Metabolite changes in mouse alveolar macrophages after CD11c-Cre deletion of Tfam

Tfam is the transcription factor that maintains and transcribes mitochondrial DNA, so deleting it removes the mitochondrially encoded subunits of the respiratory chain and impairs oxidative phosphorylation. Mice with floxed Tfam were crossed to a CD11c-Cre line, which deletes the gene in alveolar macrophages, and were compared with floxed littermates lacking Cre. Alveolar macrophages were sorted from bronchoalveolar lavage and pooled from many mice per sample before gas chromatography–mass spectrometry of derivatized metabolites.

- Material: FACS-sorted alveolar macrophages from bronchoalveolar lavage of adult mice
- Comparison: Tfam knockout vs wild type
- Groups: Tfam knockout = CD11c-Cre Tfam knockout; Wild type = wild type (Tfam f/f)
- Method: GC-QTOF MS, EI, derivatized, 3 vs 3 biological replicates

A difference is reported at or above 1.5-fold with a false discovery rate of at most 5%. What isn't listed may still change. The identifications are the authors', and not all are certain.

Of 36 compounds tested, 13 were higher and none lower in “Tfam knockout” than in “Wild type”.

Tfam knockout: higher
- Isocitric acid [2.1x, 3/3 agree, q=0.003]
- Aspartic acid [2x, 3/3 agree, q=0.002]
- myo-Inositol [2x, 3/3 agree, q=0.008]
- Glutamic acid [1.9x, 3/3 agree, q=0.0006]
- Valine [1.9x, 3/3 agree, q=0.001]
- Isoleucine [1.8x, 3/3 agree, q=0.001]
- Cysteine [1.8x, 3/3 agree, q=0.002]
- Cholesterol [1.7x, 3/3 agree, q=0.001]
- Threonine [1.7x, 3/3 agree, q=0.001]
- Malic acid [1.6x, 3/3 agree, q=0.008]
- Glycine [1.5x, 3/3 agree, q=0.03]
- Glucose [1.5x, 3/3 agree, q=0.004]
- Myo-inositol 6-phosphate [1.5x, 3/3 agree, q=0.002]

Every change detected is an increase, and the higher metabolites include TCA-cycle intermediates (isocitrate, malate), several amino acids including aspartate, glutamate and the branched-chain valine and isoleucine, and cholesterol. Buildup of TCA intermediates and aspartate-linked amino acids fits a block in respiratory-chain flux, and higher cholesterol fits the impaired lipid handling expected of macrophages that rely on oxidative metabolism. Each sample pooled cells from many mice of both sexes.